**Glycine max LOC100808736 – Methionine gamma lyase 1 [A0A0R0I5R9]**

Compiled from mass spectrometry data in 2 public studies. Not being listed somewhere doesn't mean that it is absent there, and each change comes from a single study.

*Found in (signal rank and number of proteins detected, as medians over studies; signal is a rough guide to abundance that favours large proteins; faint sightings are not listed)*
• root; no. 440 of 5500 (1 study)
• radicle; no. 1200 of 3100 (1 study)

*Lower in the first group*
• radicles of germinating soybean seeds; 50 mM CaCl2 vs water: 2.5x (n=3)
• roots including hypocotyl of 4-day-old soybean seedlings, cultivar Enrei; flooding (2 days) vs non-flooded, in wild type: 5.1x (n=3)
• roots including hypocotyl of 4-day-old soybean seedlings, flooding-tolerant mutant line; flooding (2 days) vs non-flooded, in mutant line: 4.8x (n=3)